## Serine--tRNA ligase, mitochondrial (SARS2) in Bos taurus [Q9N0F3]

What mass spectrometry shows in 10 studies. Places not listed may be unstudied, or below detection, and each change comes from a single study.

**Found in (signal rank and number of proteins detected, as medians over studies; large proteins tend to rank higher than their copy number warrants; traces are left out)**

  sperm	no. 700 of 2100 (2 studies, 610 to 790)
  kidney	no. 1200 of 5200 (1 study)
  blastocyst	no. 1000 of 2000 (1 study)
  4-6 cell embryo	no. 940 of 1600 (1 study)
  myoblasts	no. 1800 of 4800 (1 study)
  submandibular gland	no. 1600 of 3100 (1 study)
  rumen epithelium	no. 1700 of 3000 (1 study)
  arcuate nucleus	no. 2600 of 4300 (1 study)

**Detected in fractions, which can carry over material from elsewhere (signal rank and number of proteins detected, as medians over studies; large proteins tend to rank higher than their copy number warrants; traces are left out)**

  heart, mitochondria	no. 650 of 3500 (1 study)

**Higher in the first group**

  blastocyst vs 8-12 cell stage [pools of 4 in vivo-developed embryos from Holstein donor cows]: 4.5× (n=4)